== Signal transducer and activator of transcription (STAT1), Cavia porcellus [H0VLZ0] ==

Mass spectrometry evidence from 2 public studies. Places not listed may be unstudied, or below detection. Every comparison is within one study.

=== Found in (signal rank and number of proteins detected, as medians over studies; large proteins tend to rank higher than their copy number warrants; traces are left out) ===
- choroid | no. 340 of 6700 (1 study)
- sclera | no. 420 of 6100 (1 study)
- retina | no. 730 of 6600 (1 study)
- cochlea | no. 520 of 1300 (1 study)